# Lactococcus lactis FM03 proteome at pH 8 versus pH 6 in lactose-limited chemostats

Lactococcus lactis FM03, a citrate-metabolising dairy strain, was grown in lactose-limited anaerobic chemostats at a fixed dilution rate of 0.2 per hour, with pH held at either 6 or 8 by base addition. Because the dilution rate was fixed, the two conditions differ in pH and not in growth rate. Each chemostat run visited both pH values in a randomised order, which limits drift over time as an explanation for differences.

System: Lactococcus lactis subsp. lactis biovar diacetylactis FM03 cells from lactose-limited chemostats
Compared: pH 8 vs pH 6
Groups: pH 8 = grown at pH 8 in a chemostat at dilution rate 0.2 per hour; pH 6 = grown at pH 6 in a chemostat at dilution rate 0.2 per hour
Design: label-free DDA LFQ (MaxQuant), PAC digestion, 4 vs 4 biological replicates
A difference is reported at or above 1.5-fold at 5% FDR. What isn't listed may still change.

Of 966 proteins compared, 189 were higher and 199 lower in “pH 8” than in “pH 6”.

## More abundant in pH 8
id	protein_name	fold
WP_010905580.1	cadmium-translocating P-type ATPase	76-fold
WP_010905093.1	ring-cleaving dioxygenase	37-fold
WP_003132255.1	flavin reductase family protein	30-fold
WP_010906194.1	nitroreductase family protein	25-fold
WP_010905590.1	copper-translocating P-type ATPase	14-fold
WP_050573493.1	2-hydroxyacyl-CoA dehydratase	9.9-fold
opuAA	Glycine betaine transport ATP-binding protein OpuAA	9.6-fold
WP_003131637.1	ABC transporter ATP-binding protein	8.1-fold
serB	Phosphoserine phosphatase	7.4-fold
oppD	murein tripeptide/oligopeptide ABC transporter ATP-binding protein OppD	6.9-fold
WP_023349132.1	murein tripeptide/oligopeptide ABC transporter permease OppC	6.7-fold
WP_003131461.1	PspC domain-containing protein	6.2-fold
WP_004255024.1	amino acid ABC transporter substrate-binding protein	5.9-fold
prfC	Peptide chain release factor 3	5.9-fold
WP_003130966.1	class 1b ribonucleoside-diphosphate reductase subunit beta	5.8-fold
WP_003130445.1	ABC transporter permease/substrate binding protein	5.5-fold
WP_020480960.1	ATP-binding cassette domain-containing protein	5.1-fold
pyrC	Dihydroorotase	5-fold
WP_003132457.1	aspartate kinase	4.5-fold
WP_010906035.1	hydroxymethylglutaryl-CoA reductase, degradative	4.5-fold
mnmA	tRNA-specific 2-thiouridylase MnmA	4.4-fold
WP_010906232.1	tRNA dihydrouridine synthase DusB	4.4-fold
NZ_MF150536.1_prot_32	DeoR/GlpR family DNA-binding transcription regulator	4.1-fold
WP_010906412.1	cation-translocating P-type ATPase	3.9-fold
WP_010905432.1	cysteine synthase A	3.8-fold
mnmE	tRNA modification GTPase MnmE	3.8-fold
WP_003130498.1	3-hydroxyacyl-ACP dehydratase FabZ	3.8-fold
WP_004255031.1	amino acid ABC transporter ATP-binding protein	3.7-fold
pepO	endopeptidase PepO	3.6-fold
dltA	D-alanine--D-alanyl carrier protein ligase	3.6-fold
WP_003132521.1	cysteine synthase A	3.6-fold
WP_003131459.1	DUF4097 domain-containing protein	3.5-fold
serC	Phosphoserine aminotransferase	3.3-fold
cpfC	Coproporphyrin III ferrochelatase	3.2-fold
hom	Homoserine dehydrogenase	3.2-fold
prfA	Peptide chain release factor 1	3.2-fold
azoR2	FMN-dependent NADH:quinone oxidoreductase 2	3-fold
WP_003130180.1	mechanosensitive ion channel	2.9-fold
pyrDA	Dihydroorotate dehydrogenase A (fumarate)	2.9-fold
WP_003129955.1	30S ribosomal protein S17	2.8-fold
WP_003130182.1	branched-chain amino acid aminotransferase	2.8-fold
WP_004255779.1	energy-coupling factor transporter transmembrane protein EcfT	2.8-fold
WP_003132555.1	LTA synthase family protein	2.8-fold
WP_003132766.1	amino acid ABC transporter ATP-binding protein	2.8-fold
WP_003129509.1	phosphoglycerate dehydrogenase	2.8-fold
WP_010905026.1	redox-regulated ATPase YchF	2.8-fold
WP_003131663.1	helix-turn-helix transcriptional regulator	2.8-fold
pyrE	Orotate phosphoribosyltransferase	2.7-fold
WP_021214548.1	ABC-F family ATP-binding cassette domain-containing protein	2.7-fold
WP_003131686.1	multidrug efflux ABC transporter LmrCD subunit D	2.7-fold
WP_003131676.1	MetQ/NlpA family ABC transporter substrate-binding protein	2.7-fold
pepX	Xaa-Pro dipeptidyl-peptidase	2.7-fold
WP_003131090.1	polyprenyl synthetase family protein	2.6-fold
WP_031296728.1	UDP-N-acetylglucosamine 1-carboxyvinyltransferase	2.6-fold
WP_021214413.1	class I SAM-dependent RNA methyltransferase	2.6-fold
rplL	Large ribosomal subunit protein bL12	2.6-fold
potA	Spermidine/putrescine import ATP-binding protein PotA	2.5-fold
WP_003129655.1	ABC transporter ATP-binding protein/permease	2.5-fold
WP_010906362.1	B3/4 domain-containing protein	2.5-fold
leuS	Leucine--tRNA ligase	2.5-fold
thrB	Homoserine kinase	2.5-fold
WP_003132169.1	hypothetical protein	2.5-fold
pyrB	Aspartate carbamoyltransferase catalytic subunit	2.5-fold
lacG	6-phospho-beta-galactosidase	2.5-fold
WP_086383501.1	amidophosphoribosyltransferase	2.4-fold
WP_010906374.1	DNA polymerase III subunit gamma/tau	2.4-fold
WP_010906157.1	pyridoxal phosphate-dependent aminotransferase	2.4-fold
WP_010906005.1	LacI family transcriptional regulator	2.4-fold
WP_003129980.1	penicillin-binding protein 1A	2.4-fold
WP_004255238.1	ABC transporter ATP-binding protein	2.4-fold
carA	Carbamoyl phosphate synthase small chain	2.3-fold
WP_010905296.1	DEAD/DEAH box helicase	2.3-fold
WP_003130394.1	3-deoxy-7-phosphoheptulonate synthase	2.3-fold
tgt	Queuine tRNA-ribosyltransferase	2.3-fold
nagB	Glucosamine-6-phosphate deaminase	2.3-fold
NZ_MF150536.1_prot_WP_003131736.1_23	aldose 1-epimerase family protein	2.3-fold
WP_010905119.1	bifunctional (p)ppGpp synthetase/guanosine-3,5-bis(diphosphate) 3-pyrophosphohydrolase	2.3-fold
WP_004254655.1	ABC transporter ATP-binding protein	2.2-fold
metN	Methionine import ATP-binding protein MetN	2.2-fold
NZ_MG813924.1_prot_WP_003131447.1_19	Fic family protein	2.2-fold
WP_004255026.1	amino acid ABC transporter permease	2.2-fold
WP_003130402.1	Cof-type HAD-IIB family hydrolase	2.2-fold
WP_003132767.1	amino acid ABC transporter substrate-binding protein/permease	2.2-fold
WP_003132258.1	50S ribosomal protein L33	2.2-fold
WP_003130515.1	GNAT family N-acetyltransferase	2.2-fold
yeiF	UPF0340 protein LL0489	2.2-fold
secA	Protein translocase subunit SecA	2.2-fold
WP_198324699.1	Asp23/Gls24 family envelope stress response protein	2.1-fold
WP_004254946.1	ribonucleotide reductase	2.1-fold
WP_003130967.1	class 1b ribonucleoside-diphosphate reductase subunit alpha	2.1-fold
WP_004254608.1	UMP kinase	2.1-fold
WP_010905204.1	alpha-L-Rha alpha-1,3-L-rhamnosyltransferase	2.1-fold
WP_010906195.1	pyridoxal phosphate-dependent aminotransferase	2.1-fold
ackA2	Acetate kinase 2	2.1-fold
ftsH	ATP-dependent zinc metalloprotease FtsH	2-fold
hprK	HPr kinase/phosphorylase	2-fold
yidC1	Membrane protein insertase YidC 1	2-fold
WP_010905200.1	ABC transporter ATP-binding protein	2-fold
carB	Carbamoyl phosphate synthase large chain	2-fold
efp	Elongation factor P	2-fold
WP_003129921.1	50S ribosomal protein L30	2-fold
WP_010905280.1	MetQ/NlpA family ABC transporter substrate-binding protein	2-fold
fusA	Elongation factor G	2-fold
NZ_MF150536.1_prot_WP_011669099.1_26	lactose-specific PTS transporter subunit EIIC	2-fold
WP_086383715.1	RepB family plasmid replication initiator protein	1.9-fold
gpmA	2,3-bisphosphoglycerate-dependent phosphoglycerate mutase	1.9-fold
WP_003129660.1	vitamin B12 independent methionine synthase	1.9-fold
WP_010905792.1	ABC transporter substrate-binding protein	1.9-fold
pepN	Aminopeptidase N	1.9-fold
WP_003130511.1	phosphopantothenoylcysteine decarboxylase	1.9-fold
WP_003132374.1	elongation factor Tu	1.9-fold
WP_003130138.1	hypothetical protein	1.9-fold
WP_003132366.1	hypothetical protein	1.9-fold
WP_010906184.1	30S ribosomal protein S15	1.9-fold
WP_003130887.1	phosphate signaling complex protein PhoU	1.9-fold
rplK	Large ribosomal subunit protein uL11	1.9-fold
WP_003129973.1	30S ribosomal protein S10	1.9-fold
WP_003131659.1	iron-hydroxamate ABC transporter substrate-binding protein	1.8-fold
WP_010905642.1	thioredoxin-disulfide reductase	1.8-fold
groEL	Chaperonin GroEL	1.8-fold
LL1647	Ferredoxin--NADP reductase	1.8-fold
WP_003130964.1	cell division ATP-binding protein FtsE	1.8-fold
sepF	Cell division protein SepF	1.8-fold
WP_086383691.1	Fic family protein	1.8-fold
WP_010906058.1	DUF438 domain-containing protein	1.8-fold
WP_003132393.1	cell division protein FtsA	1.8-fold
WP_010905297.1	asparagine synthase B	1.8-fold
WP_003129876.1	30S ribosomal protein S7	1.8-fold
uppS	Isoprenyl transferase	1.8-fold
thrS	Threonine--tRNA ligase	1.8-fold
WP_021722129.1	response regulator transcription factor	1.8-fold
WP_086383560.1	type I glutamate--ammonia ligase	1.8-fold
WP_014570892.1	replication initiation protein	1.8-fold
WP_003129953.1	50S ribosomal protein L14	1.8-fold
ssb2	Single-stranded DNA-binding protein 2	1.8-fold
dnaN	Beta sliding clamp	1.8-fold
WP_003132372.1	DUF1831 domain-containing protein	1.8-fold
cysS	Cysteine--tRNA ligase	1.8-fold
pth	Peptidyl-tRNA hydrolase	1.8-fold
ezrA	Septation ring formation regulator EzrA	1.7-fold
WP_010905268.1	ribosomal protein S18-alanine N-acetyltransferase	1.7-fold
pyrR	Pyrimidine operon regulatory protein	1.7-fold
trhO	tRNA uridine(34) hydroxylase	1.7-fold
WP_021214549.1	redox-sensing transcriptional repressor Rex	1.7-fold
codY	Global transcriptional regulator CodY	1.7-fold
WP_003130977.1	GNAT family N-acetyltransferase	1.7-fold
WP_021214482.1	alpha-mannosidase	1.7-fold
WP_003129453.1	cell division regulator GpsB	1.7-fold
WP_010905189.1	DAK2 domain-containing protein	1.7-fold
pepF	Oligoendopeptidase F homolog	1.7-fold
WP_010905664.1	permease-like cell division protein FtsX	1.7-fold
WP_003130506.1	membrane protein insertase YidC	1.7-fold
eno	Enolase	1.7-fold
asnS	Asparagine--tRNA ligase	1.7-fold
proS	Proline--tRNA ligase	1.7-fold
murG	UDP-N-acetylglucosamine--N-acetylmuramyl-(pentapeptide) pyrophosphoryl-undecaprenol N-acetylglucosamine transferase	1.7-fold
WP_003130976.1	3-5 exonuclease	1.7-fold
WP_010906089.1	HAMP domain-containing histidine kinase	1.7-fold
rpsH	Small ribosomal subunit protein uS8	1.6-fold
WP_010891390.1	RepB family plasmid replication initiator protein	1.6-fold
WP_010905562.1	methionine--tRNA ligase	1.6-fold
WP_003129497.1	oxygen-insensitive NADPH nitroreductase	1.6-fold
WP_010906185.1	16S rRNA (cytosine(967)-C(5))-methyltransferase RsmB	1.6-fold
WP_003132515.1	acetyl-CoA carboxylase biotin carboxylase subunit	1.6-fold
WP_010905644.1	ribonuclease R	1.6-fold
WP_003131638.1	ABC transporter permease	1.6-fold
ecfA2	Energy-coupling factor transporter ATP-binding protein EcfA2	1.6-fold
WP_003132511.1	3-hydroxyacyl-ACP dehydratase FabZ	1.6-fold
WP_081172298.1	type I restriction-modification system subunit M	1.6-fold
WP_003129948.1	50S ribosomal protein L5	1.6-fold
WP_023349082.1	glycosyltransferase family 2 protein	1.6-fold
WP_003130471.1	GntR family transcriptional regulator	1.6-fold
WP_010905203.1	glycosyltransferase	1.6-fold
alaS	Alanine--tRNA ligase	1.6-fold
WP_010905129.1	phosphoenolpyruvate--protein phosphotransferase	1.6-fold
WP_003132382.1	isoleucine--tRNA ligase	1.6-fold
WP_010905196.1	dTDP-4-dehydrorhamnose reductase	1.5-fold
WP_003131084.1	toxic anion resistance protein	1.5-fold
oppF	murein tripeptide/oligopeptide ABC transporter ATP-binding protein OppF	1.5-fold
WP_010905295.1	peptide ABC transporter substrate-binding protein	1.5-fold
rpoA	DNA-directed RNA polymerase subunit alpha	1.5-fold
WP_010905087.1	ATP-binding cassette domain-containing protein	1.5-fold
proA	Gamma-glutamyl phosphate reductase	1.5-fold

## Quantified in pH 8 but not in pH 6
id	description	replicates_detected
dnaE	DNA polymerase III subunit alpha	4/4
WP_021214919.1	cation-transporting P-type ATPase	4/4
WP_010905033.1	transcription-repair coupling factor	4/4
WP_023349128.1	FMN-dependent NADH-azoreductase	4/4
WP_010905091.1	DUF4649 domain-containing protein	4/4
WP_010906006.1	GH92 family glycosyl hydrolase	4/4

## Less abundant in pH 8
gene_or_accession	description	fold
WP_003130398.1	lactate utilization protein C	71-fold
WP_003132028.1	universal stress protein	51-fold
WP_010905613.1	2,3-butanediol dehydrogenase	49-fold
dld	D-lactate dehydrogenase	47-fold
dhaL	PTS-dependent dihydroxyacetone kinase, ADP-binding subunit DhaL	25-fold
WP_010905653.1	oleate hydratase	16-fold
WP_010905431.1	peptide ABC transporter substrate-binding protein	13-fold
WP_003130326.1	alcohol dehydrogenase AdhP	13-fold
WP_086383627.1	phosphate/phosphite/phosphonate ABC transporter substrate-binding protein	12-fold
WP_003130261.1	DUF4649 domain-containing protein	10-fold
mutM	Formamidopyrimidine-DNA glycosylase	10-fold
citD	Citrate lyase acyl carrier protein	9.9-fold
WP_003131491.1	hypothetical protein	9.2-fold
WP_010905884.1	VOC family protein	8.9-fold
WP_003131189.1	aldo/keto reductase	8.6-fold
WP_003129491.1	Ohr family peroxiredoxin	8.5-fold
WP_003131411.1	(S)-acetoin forming diacetyl reductase	8-fold
WP_010905812.1	citrate (pro-3S)-lyase subunit beta	7.5-fold
WP_010905528.1	zinc-binding alcohol dehydrogenase family protein	7.4-fold
WP_010906031.1	zinc-dependent alcohol dehydrogenase family protein	7.1-fold
WP_031296425.1	citrate lyase holo-[acyl-carrier protein] synthase	7.1-fold
WP_003131479.1	Asp23/Gls24 family envelope stress response protein	6-fold
WP_010905813.1	citrate lyase subunit alpha	5.9-fold
WP_003130680.1	peptide-methionine (S)-S-oxide reductase MsrA	5.5-fold
WP_003129442.1	thioredoxin	4.9-fold
yhjA	UPF0337 protein YhjA	4.9-fold
WP_010905973.1	BMP family protein	4.8-fold
WP_010906263.1	hypothetical protein	4.7-fold
WP_010905291.1	alkyl hydroperoxide reductase subunit F	4.5-fold
WP_021214787.1	hypothetical protein	4.4-fold
WP_010906252.1	D-2-hydroxyacid dehydrogenase	4.4-fold
WP_003131560.1	superoxide dismutase	4.4-fold
WP_010905586.1	ABC transporter ATP-binding protein	4.4-fold
galT	Galactose-1-phosphate uridylyltransferase	4.4-fold
WP_004254704.1	glycoside-pentoside-hexuronide (GPH):cation symporter	4.4-fold
WP_004255008.1	zinc ribbon domain-containing protein	4.3-fold
WP_003131024.1	aldo/keto reductase	4.3-fold
WP_003132546.1	NAD(P)-dependent oxidoreductase	4.2-fold
WP_012897405.1	4-alpha-glucanotransferase	4-fold
WP_003129579.1	formate C-acetyltransferase	3.9-fold
WP_004254708.1	galactose-1-epimerase	3.9-fold
WP_003129622.1	Xaa-Pro peptidase family protein	3.9-fold
WP_003132066.1	hypothetical protein	3.9-fold
WP_003131027.1	Asp23/Gls24 family envelope stress response protein	3.8-fold
WP_003131651.1	peroxiredoxin	3.5-fold
WP_010906169.1	hypothetical protein	3.5-fold
WP_010906161.1	linear amide C-N hydrolase	3.5-fold
rnz	Ribonuclease Z	3.5-fold
WP_010905180.1	nitroreductase family protein	3.5-fold
WP_003131526.1	tRNA (adenosine(37)-N6)-threonylcarbamoyltransferase complex ATPase subunit type 1 TsaE	3.4-fold
WP_010905516.1	glucose-1-phosphate adenylyltransferase subunit GlgD	3.4-fold
WP_003132530.1	metal-sensitive transcriptional regulator	3.4-fold
atpC	ATP synthase epsilon chain	3.3-fold
WP_003132587.1	hypothetical protein	3.2-fold
WP_004254746.1	S4 domain-containing protein YaaA	3.2-fold
WP_003131474.1	VOC family protein	3.2-fold
WP_003132532.1	arsenate reductase family protein	3.2-fold
ptcB	PTS system cellobiose-specific EIIB component	3.1-fold
glgA	Glycogen synthase	3-fold
ylcA	UPF0291 protein YlaC	3-fold
WP_010906257.1	hypothetical protein	2.9-fold
WP_010906251.1	nicotinamide-nucleotide adenylyltransferase	2.9-fold
WP_003131693.1	peroxiredoxin	2.9-fold
WP_010905075.1	2-oxo acid dehydrogenase subunit E2	2.9-fold
WP_010905761.1	SDR family oxidoreductase	2.9-fold
WP_003132796.1	diacylglycerol kinase family lipid kinase	2.9-fold
WP_010905404.1	hypothetical protein	2.9-fold
WP_010906003.1	ABC transporter substrate-binding protein	2.8-fold
WP_003130302.1	nucleoside triphosphate pyrophosphohydrolase family protein	2.8-fold
WP_086383599.1	LCP family protein	2.8-fold
WP_010905645.1	endonuclease	2.7-fold
WP_021214845.1	FAD-dependent oxidoreductase	2.7-fold
WP_010906332.1	hypothetical protein	2.7-fold
WP_004255019.1	formate--tetrahydrofolate ligase	2.6-fold
WP_003132501.1	acyl carrier protein	2.6-fold
WP_010906159.1	universal stress protein	2.6-fold
ptcA	PTS system cellobiose-specific EIIA component	2.6-fold
WP_003132604.1	NAD(P)/FAD-dependent oxidoreductase	2.6-fold
deoB	Phosphopentomutase	2.5-fold
WP_086383719.1	hypothetical protein	2.5-fold
WP_003129735.1	cold-shock protein	2.5-fold
WP_003130684.1	hypothetical protein	2.5-fold
glgC	Glucose-1-phosphate adenylyltransferase	2.5-fold
WP_010905808.1	NADP-dependent malic enzyme	2.4-fold
WP_031297004.1	decarboxylating 6-phosphogluconate dehydrogenase	2.4-fold
WP_003132469.1	transcriptional regulator NrdR	2.4-fold
ackA1	Acetate kinase 1	2.4-fold
galK	Galactokinase	2.4-fold
WP_010906128.1	F0F1 ATP synthase subunit B	2.4-fold
WP_003129594.1	hypothetical protein	2.3-fold
WP_010905481.1	restriction endonuclease subunit S	2.3-fold
WP_010905077.1	thiamine pyrophosphate-dependent dehydrogenase E1 component subunit alpha	2.3-fold
WP_010905743.1	hypothetical protein	2.3-fold
trmFO	Methylenetetrahydrofolate--tRNA-(uracil-5-)-methyltransferase TrmFO	2.3-fold
adk	Adenylate kinase	2.3-fold
WP_021214593.1	Gfo/Idh/MocA family oxidoreductase	2.3-fold
WP_010906312.1	metal ABC transporter substrate-binding protein	2.3-fold
WP_021214503.1	[citrate (pro-3S)-lyase] ligase	2.3-fold
WP_004254880.1	hypothetical protein	2.3-fold
WP_010905082.1	OsmC family protein	2.3-fold
WP_010906281.1	hypothetical protein	2.2-fold
ldh2	L-lactate dehydrogenase 2	2.2-fold
WP_017865032.1	methionine adenosyltransferase	2.2-fold
WP_010905479.1	type I restriction endonuclease subunit R	2.2-fold
WP_003129534.1	NADP-dependent phosphogluconate dehydrogenase	2.2-fold
WP_010905584.1	excinuclease ABC subunit UvrC	2.2-fold
WP_161940567.1	hypothetical protein	2.2-fold
WP_017865367.1	AraC family transcriptional regulator	2.2-fold
WP_010905078.1	lipoate--protein ligase	2.2-fold
coaD	Phosphopantetheine adenylyltransferase	2.1-fold
menD	2-succinyl-5-enolpyruvyl-6-hydroxy-3-cyclohexene-1-carboxylate synthase	2.1-fold
WP_010906347.1	PDZ domain-containing protein	2.1-fold
pepDB	Probable dipeptidase B	2.1-fold
WP_010905864.1	site-specific tyrosine recombinase XerD	2.1-fold
WP_010906086.1	6-phospho-beta-glucosidase	2.1-fold
WP_003130796.1	cell wall synthase accessory phosphoprotein MacP	2-fold
WP_003131184.1	hypothetical protein	2-fold
WP_086383709.1	LysM peptidoglycan-binding domain-containing protein	2-fold
WP_081172308.1	Nramp family divalent metal transporter	2-fold
luxS	S-ribosylhomocysteine lyase	2-fold
WP_010905035.1	septum formation initiator family protein	2-fold
WP_010906423.1	D-alanyl-D-alanine carboxypeptidase	2-fold
WP_010905284.1	ABC transporter ATP-binding protein	2-fold
addA	ATP-dependent helicase/nuclease subunit A	2-fold
WP_003130650.1	NUDIX hydrolase	2-fold
WP_003130183.1	sugar O-acetyltransferase	2-fold
WP_031296465.1	rRNA large subunit pseudouridine synthase E	2-fold
mleS	Malolactic enzyme	1.9-fold
WP_010905074.1	dihydrolipoyl dehydrogenase	1.9-fold
glmS	Glutamine--fructose-6-phosphate aminotransferase [isomerizing]	1.9-fold
WP_010905170.1	DUF3284 domain-containing protein	1.9-fold
WP_010906146.1	polysaccharide biosynthesis protein	1.9-fold
WP_010905171.1	GNAT family N-acetyltransferase	1.9-fold
rpmE2	Large ribosomal subunit protein bL31B	1.9-fold
WP_086383567.1	ribose-5-phosphate isomerase RpiA	1.9-fold
WP_010905993.1	transcriptional repressor	1.9-fold
rnhB	Ribonuclease HII	1.9-fold
ywcC	Uncharacterized protein YwcC	1.9-fold
WP_003132114.1	deoxynucleoside kinase	1.9-fold
WP_010905594.1	glycerate kinase	1.9-fold
WP_003132002.1	hypothetical protein	1.8-fold
clpE	ATP-dependent Clp protease ATP-binding subunit ClpE	1.8-fold
WP_010905542.1	Veg family protein	1.8-fold
WP_021214557.1	D-alanyl-D-alanine carboxypeptidase family protein	1.8-fold
WP_004255197.1	SUF system NifU family Fe-S cluster assembly protein	1.8-fold
WP_157661447.1	glycosyltransferase family 4 protein	1.8-fold
WP_003130475.1	response regulator transcription factor	1.8-fold
dtpT	Di-/tripeptide transporter	1.8-fold
WP_010906390.1	NAD(P)-dependent oxidoreductase	1.8-fold
WP_023349180.1	SHOCT domain-containing protein	1.8-fold
WP_010905995.1	SDR family oxidoreductase	1.8-fold
rplO	Large ribosomal subunit protein uL15	1.8-fold
purH	Bifunctional purine biosynthesis protein PurH	1.8-fold
WP_021214466.1	cyclopropane-fatty-acyl-phospholipid synthase family protein	1.8-fold
WP_010906102.1	LCP family protein	1.8-fold
WP_010905338.1	SHOCT domain-containing protein	1.8-fold
WP_031296407.1	nitroreductase family protein	1.8-fold
WP_010906108.1	O-methyltransferase	1.7-fold
WP_010905158.1	CoA-binding protein	1.7-fold
uvrA	UvrABC system protein A	1.7-fold
divIB	Cell division protein DivIB	1.7-fold
WP_003132109.1	dihydropteroate synthase	1.7-fold
WP_003130484.1	universal stress protein	1.7-fold
WP_003131594.1	DUF4479 and tRNA-binding domain-containing protein	1.7-fold
WP_003129844.1	30S ribosomal protein S21	1.7-fold
WP_003131349.1	TlyA family RNA methyltransferase	1.7-fold
WP_003132292.1	phosphocarrier protein HPr	1.7-fold
WP_003131620.1	GTP pyrophosphokinase family protein	1.7-fold
WP_003132089.1	acyl-[acyl-carrier-protein] thioesterase	1.7-fold
WP_003129519.1	methionyl aminopeptidase	1.7-fold
WP_010905076.1	alpha-ketoacid dehydrogenase subunit beta	1.7-fold
pyk	Pyruvate kinase	1.7-fold
clpX	ATP-dependent Clp protease ATP-binding subunit ClpX	1.7-fold
WP_010905263.1	RNA-binding transcriptional accessory protein	1.7-fold
WP_010905079.1	glycerophosphodiester phosphodiesterase	1.6-fold
WP_003131595.1	thioredoxin family protein	1.6-fold
WP_003131457.1	fructose-bisphosphate aldolase	1.6-fold
WP_003130901.1	LysM peptidoglycan-binding domain-containing protein	1.6-fold
atpG	ATP synthase gamma chain	1.6-fold
WP_004254893.1	aldose 1-epimerase family protein	1.6-fold
WP_010905623.1	DUF4811 domain-containing protein	1.6-fold
deoD	Purine nucleoside phosphorylase DeoD-type	1.6-fold
WP_003131952.1	30S ribosomal protein S18	1.6-fold
WP_014570474.1	mannose-6-phosphate isomerase, class I	1.6-fold
aroB	3-dehydroquinate synthase	1.6-fold
WP_003130466.1	pyrimidine-nucleoside phosphorylase	1.5-fold
WP_021214782.1	hypothetical protein	1.5-fold
accD	Acetyl-coenzyme A carboxylase carboxyl transferase subunit beta	1.5-fold
WP_004254437.1	FAD-dependent oxidoreductase	1.5-fold

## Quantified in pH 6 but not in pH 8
id	name	replicates_detected
WP_003130400.1	LutB/LldF family L-lactate oxidation iron-sulfur protein	4/4
murQ	N-acetylmuramic acid 6-phosphate etherase	4/4
WP_003132047.1	acetolactate decarboxylase	4/4
WP_010906112.1	(Fe-S)-binding protein	4/4
WP_010906403.1	Crp/Fnr family transcriptional regulator	4/4
dhaM	PTS-dependent dihydroxyacetone kinase, phosphotransferase subunit DhaM	4/4
WP_004254819.1	hypothetical protein	4/4
WP_010905118.1	polysaccharide deacetylase family protein	4/4
WP_012898445.1	DUF2273 domain-containing protein	4/4
WP_012897725.1	sortase	4/4

Metal-translocating P-type ATPases annotated for cadmium and copper, the glycine betaine transporter subunit OpuAA and oligopeptide transporter components OppC and OppD rise strongly at pH 8. Citrate lyase subunits, lactate utilisation proteins (LutC, D-lactate dehydrogenase, with LutB not detected at pH 8) and enzymes of the acetoin and butanediol branch such as 2,3-butanediol dehydrogenase and diacetyl reductase fall. Several proteins are detected on only one side, so their fold changes are less precise than those measured in both conditions.